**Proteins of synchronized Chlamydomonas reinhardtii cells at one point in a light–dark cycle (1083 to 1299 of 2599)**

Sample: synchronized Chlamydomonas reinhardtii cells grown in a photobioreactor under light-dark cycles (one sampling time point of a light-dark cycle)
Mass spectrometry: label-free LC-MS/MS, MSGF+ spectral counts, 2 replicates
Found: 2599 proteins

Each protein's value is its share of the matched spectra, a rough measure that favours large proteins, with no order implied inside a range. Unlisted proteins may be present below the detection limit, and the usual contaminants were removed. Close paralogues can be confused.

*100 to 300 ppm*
Translation initiation factor IF-3 (CHLRE_01g001550v5); BRO1 domain-containing protein (CHLRE_01g004350v5); Uncharacterized protein (CHLRE_01g004450v5); DJ-1/PfpI domain-containing protein (CHLRE_01g004950v5); Golgi apparatus protein 1 (CHLRE_01g005050v5); Corrinoid adenosyltransferase MMAB (CHLRE_01g005850v5); Uncharacterized protein (CHLRE_01g012350v5); HECT-type E3 ubiquitin transferase (CHLRE_01g012450v5); acetylglutamate kinase (CHLRE_01g015000v5); riboflavin kinase (CHLRE_01g025250v5); RRM domain-containing protein (CHLRE_01g026450v5); Uncharacterized protein (CHLRE_01g026600v5); Proline dehydrogenase (CHLRE_01g036850v5); Uncharacterized protein (CHLRE_01g043450v5); Iron-binding zinc finger CDGSH type domain-containing protein (CHLRE_01g050550v5); Uncharacterized protein (CHLRE_01g053950v5); cysteine--tRNA ligase (CHLRE_01g069472v5); DNA-directed RNA polymerase subunit beta (CHLRE_02g075150v5); Glutathione peroxidase (CHLRE_02g078300v5); Uncharacterized protein (CHLRE_02g079400v5); Uncharacterized protein (CHLRE_02g087600v5); Mitochondrial carrier protein (CHLRE_02g094250v5); peptidylprolyl isomerase (CHLRE_02g095122v5).
Transcriptional regulatory protein (CHLRE_02g097550v5); DUF2470 domain-containing protein (CHLRE_02g098250v5); RRM domain-containing protein (CHLRE_02g101950v5); Uncharacterized protein (CHLRE_02g106850v5); Homoserine dehydrogenase (CHLRE_02g109550v5); 1,4-dihydroxy-2-naphthoyl-CoA synthase (CHLRE_02g114250v5); Selenoprotein H (CHLRE_02g120301v5); Nicotinate-nucleotide pyrophosphorylase [carboxylating] (CHLRE_02g141200v5); phosphoenolpyruvate carboxykinase (ATP) (CHLRE_02g141400v5); Lon N-terminal domain-containing protein (CHLRE_02g141550v5); Clp ATPase C-terminal domain-containing protein (CHLRE_02g143307v5); Aminotransferase class I/classII large domain-containing protein (CHLRE_02g147302v5); Uncharacterized protein (CHLRE_03g145647v5); tyrosine--tRNA ligase (CHLRE_03g145727v5); carotenoid 9,10-dioxygenase (CHLRE_03g149650v5); Ribosome-recycling factor, chloroplastic (CHLRE_03g156050v5); Ysc84 actin-binding domain-containing protein (CHLRE_03g156250v5); Mitochondrial ubiquinol-cytochrome c oxidoreductase subunit 8 (CHLRE_03g156950v5); Uncharacterized protein (CHLRE_03g157700v5); Uncharacterized protein (CHLRE_03g164700v5); pyruvate decarboxylase (CHLRE_03g165700v5); Uncharacterized protein (CHLRE_03g166050v5); Uncharacterized protein (CHLRE_03g167250v5).
Uncharacterized protein (CHLRE_03g171100v5); Translocon Sec61/SecY plug domain-containing protein (CHLRE_03g171350v5); Uncharacterized protein (CHLRE_03g174750v5); NADH:ubiquinone oxidoreductase 13 kD-like subunit (CHLRE_03g178250v5); NAD(P)-binding domain-containing protein (CHLRE_03g181250v5); 4-alpha-glucanotransferase (CHLRE_03g181500v5); CBM20 domain-containing protein (CHLRE_03g183300v5); Uncharacterized protein (CHLRE_03g195200v5); Uncharacterized protein (CHLRE_03g196900v5); Glutathione peroxidase (CHLRE_03g197750v5); PsbP C-terminal domain-containing protein (CHLRE_03g198950v5); Uncharacterized protein (CHLRE_03g199759v5); Phosphoribosylaminoimidazole-succinocarboxamide synthase, chloroplastic (CHLRE_03g202113v5); 40S ribosomal protein S21 (CHLRE_03g203450v5); isoamylase (CHLRE_03g207713v5); Uncharacterized protein (CHLRE_04g213251v5); Starch synthase, chloroplastic/amyloplastic (CHLRE_04g215150v5); Uncharacterized protein (CHLRE_04g226850v5); Uncharacterized protein (CHLRE_05g230850v5); Acyl-coenzyme A oxidase (CHLRE_05g232002v5); Glucose-6-phosphate 1-epimerase (CHLRE_05g234651v5); Uncharacterized protein (CHLRE_05g235550v5); Uncharacterized protein (CHLRE_05g240800v5).
DUF2322 family protein (CHLRE_05g241000v5); ATP citrate synthase (CHLRE_05g241850v5); Uncharacterized protein (CHLRE_05g242400v5); Uncharacterized protein (CHLRE_05g242858v5); Uncharacterized protein (CHLRE_05g244950v5); WW domain-containing protein (CHLRE_06g250800v5); Uncharacterized protein (CHLRE_06g273000v5); Uncharacterized protein (CHLRE_06g278098v5); Uncharacterized protein (CHLRE_06g278211v5); Uncharacterized protein (CHLRE_06g278221v5); RRM domain-containing protein (CHLRE_06g278239v5); Carboxypeptidase (CHLRE_06g279400v5); Uncharacterized protein (CHLRE_06g280650v5); Peptidyl-prolyl cis-trans isomerase (CHLRE_06g284900v5); Nucleotide-diphospho-sugar transferase domain-containing protein (CHLRE_06g288500v5); NADP-dependent oxidoreductase domain-containing protein (CHLRE_06g294450v5); Uncharacterized protein (CHLRE_06g300800v5); Splicing factor 3A subunit 1 (CHLRE_06g307450v5); ATP-dependent RNA helicase (CHLRE_07g314900v5); Prostaglandin E synthase 2 (CHLRE_07g319100v5); DNA-directed RNA polymerase subunit beta (CHLRE_07g322176v5); 60S ribosomal protein L38 (CHLRE_07g325746v5); YCII-related domain-containing protein (CHLRE_07g325755v5).
Serine/threonine-protein phosphatase 5 (CHLRE_07g326800v5); tRNA-binding domain-containing protein (CHLRE_07g326950v5); protein disulfide-isomerase (CHLRE_07g328150v5); DUF924 domain-containing protein (CHLRE_07g329650v5); Phosphodiesterase (CHLRE_07g342350v5); signal peptidase I (CHLRE_07g344350v5); tRNA ligase phosphodiesterase domain-containing protein (CHLRE_07g352800v5); Uncharacterized protein (CHLRE_07g352850v5); Nitrogen regulatory protein PII (CHLRE_07g357350v5); YdbS-like PH domain-containing protein (CHLRE_08g358540v5); Uncharacterized protein (CHLRE_08g358556v5); MICOS complex subunit MIC60 (CHLRE_08g358950v5); PAS domain-containing protein (CHLRE_08g362100v5); GrpE protein homolog (CHLRE_08g370450v5); Glucosamine/galactosamine-6-phosphate isomerase domain-containing protein (CHLRE_08g370650v5); Splicing factor 3B subunit 3 (CHLRE_08g372800v5); Eukaryotic translation initiation factor 2A (CHLRE_08g375900v5); 3'(2'),5'-bisphosphate nucleotidase 1 (CHLRE_08g376100v5); ribose-phosphate diphosphokinase (CHLRE_08g378850v5); Cytochrome P450 (CHLRE_08g384000v5); Uncharacterized protein (CHLRE_09g387000v5); SAC domain-containing protein (CHLRE_09g388750v5); Phospholipase A-2-activating protein (CHLRE_09g389912v5).
Aminoacyl-transfer RNA synthetases class-II family profile domain-containing protein (CHLRE_09g390986v5); Serine/threonine-protein phosphatase (CHLRE_09g391023v5); LysM domain-containing protein (CHLRE_09g393765v5); Sas10 C-terminal domain-containing protein (CHLRE_09g394399v5); Rieske-like [2Fe-2S] domain-containing protein (CHLRE_09g395650v5); Uncharacterized protein (CHLRE_09g395880v5); Nucleotide exchange factor Fes1 domain-containing protein (CHLRE_09g397512v5); FAD-binding FR-type domain-containing protein (CHLRE_09g401515v5); Sulfotransferase (CHLRE_09g401960v5); Uncharacterized protein (CHLRE_09g402300v5); 26S proteasome regulatory subunit 6B homolog (CHLRE_09g402450v5); Uncharacterized protein (CHLRE_09g403800v5); Uncharacterized protein (CHLRE_09g408300v5); Uncharacterized protein (CHLRE_09g411200v5); Proteasome subunit alpha type (CHLRE_10g418100v5); Uncharacterized protein (CHLRE_10g418450v5); Uncharacterized protein (CHLRE_10g420700v5); Glycerol-3-phosphate dehydrogenase [NAD(+)] (CHLRE_10g421700v5); YbaK/aminoacyl-tRNA synthetase-associated domain-containing protein (CHLRE_10g425950v5); tRNA uridine 5-carboxymethylaminomethyl modification enzyme C-terminal subdomain domain-containing protein (CHLRE_10g428678v5); Uncharacterized protein (CHLRE_10g434200v5); Uncharacterized protein (CHLRE_10g438550v5); Small nuclear ribonucleoprotein Sm D3 (CHLRE_10g455300v5).
Vesicle-fusing ATPase (CHLRE_10g461250v5); Uncharacterized protein (CHLRE_11g467400v5); Clp R domain-containing protein (CHLRE_11g467575v5); Uncharacterized protein (CHLRE_11g467590v5); DUF1499 domain-containing protein (CHLRE_11g468750v5); Uncharacterized protein (CHLRE_11g469150v5); Uncharacterized protein (CHLRE_11g476351v5); pullulanase (CHLRE_11g476650v5); Beta-adaptin appendage C-terminal subdomain domain-containing protein (CHLRE_11g478156v5); Protein kinase domain-containing protein (CHLRE_12g483650v5); Clathrin adaptor alpha/beta/gamma-adaptin appendage Ig-like subdomain domain-containing protein (CHLRE_12g488850v5); NADH:ubiquinone oxidoreductase subunit 10 (CHLRE_12g492300v5); RCC1-like domain-containing protein (CHLRE_12g498450v5); Uncharacterized protein (CHLRE_12g510000v5); DNA sliding clamp PCNA (CHLRE_12g515850v5); Tryptophan--tRNA ligase, cytoplasmic (CHLRE_12g522350v5); Plastid lipid-associated protein/fibrillin conserved domain-containing protein (CHLRE_12g534250v5); Small-subunit processome Utp12 domain-containing protein (CHLRE_12g538500v5); Selenoprotein W (CHLRE_12g540250v5); RRM domain-containing protein (CHLRE_12g546700v5); Methyltransferase type 11 domain-containing protein (CHLRE_12g547100v5); Enhancer of mRNA-decapping protein 4 C-terminal domain-containing protein (CHLRE_12g553100v5); Phosphofructokinase domain-containing protein (CHLRE_12g553250v5).
Dynamin N-terminal domain-containing protein (CHLRE_12g557250v5); Uncharacterized protein (CHLRE_13g565650v5); RRM domain-containing protein (CHLRE_13g566700v5); Uncharacterized protein (CHLRE_13g567450v5); Uncharacterized protein (CHLRE_13g573900v5); Uncharacterized protein (CHLRE_13g577850v5); Eukaryotic release factor 1 (CHLRE_13g587050v5); Amine oxidase domain-containing protein (CHLRE_13g587500v5); DUF1421 domain-containing protein (CHLRE_13g590650v5); Tyrosine--tRNA ligase (CHLRE_13g606050v5); Dolichyl-diphosphooligosaccharide--protein glycosyltransferase 48 kDa subunit (CHLRE_14g614100v5); Peptide-methionine (R)-S-oxide reductase (CHLRE_14g615000v5); Thioredoxin domain-containing protein (CHLRE_14g624201v5); AAA+ ATPase domain-containing protein (CHLRE_14g625400v5); Uncharacterized protein (CHLRE_14g626750v5); Phosphomannomutase (CHLRE_14g626900v5); CCR4-NOT transcription complex subunit 1 (CHLRE_14g632950v5); Mitochondrial proton/calcium exchanger protein (CHLRE_15g639150v5); Nucleoside diphosphate kinase (CHLRE_16g650550v5); Uncharacterized protein (CHLRE_16g663450v5); 40S ribosomal protein S30 (CHLRE_16g666301v5); Uncharacterized protein (CHLRE_16g666550v5); Uncharacterized protein (CHLRE_16g668350v5).
Prokaryotic-type class I peptide chain release factors domain-containing protein (CHLRE_16g673617v5); Uncharacterized protein (CHLRE_16g673729v5); Uncharacterized protein (CHLRE_16g674300v5); Amine oxidase domain-containing protein (CHLRE_16g674950v5); tripeptidyl-peptidase II (CHLRE_16g675350v5); 2-C-methyl-D-erythritol 4-phosphate cytidylyltransferase, chloroplastic (CHLRE_16g679669v5); CpSecY (CHLRE_16g681900v5); Pescadillo homolog (CHLRE_16g683793v5); Uncharacterized protein (CHLRE_16g685400v5); Ferredoxin thioredoxin reductase alpha chain domain-containing protein (CHLRE_16g687294v5); Argonaute-like protein (CHLRE_16g689647v5); adenine phosphoribosyltransferase (CHLRE_17g704850v5); histidinol-phosphatase (CHLRE_17g723550v5); Lupus La protein (CHLRE_17g724200v5); Glucosidase 2 subunit beta (CHLRE_17g725350v5); Rab-GAP TBC domain-containing protein (CHLRE_17g737050v5); Uncharacterized protein (CHLRE_17g739550v5); Translocon-associated protein subunit alpha (CHLRE_17g741000v5); Microtubule-associated protein EB1 (CHLRE_17g741200v5); Uncharacterized protein (CHLRE_19g751197v5); Cre02.g095092.t1.1; Cre07.g352550.t1.2; Cre08.g382350.t1.2.
Cre10.g439400.t1.1; Cre17.g740950.t1.2; CreCp.g001200_rpl20; CreCp.g004800_psbH; CreCp.g009300_atpI; Cytochrome c (CYC1); Glutathione peroxidase-like peroxiredoxin GPX5 (GPX5); Protein arginine N-methyltransferase 1 (PRMT1); Serine/threonine-protein kinase stt7, chloroplastic (STT7); Ras-related protein YPTC6 (YPTC6).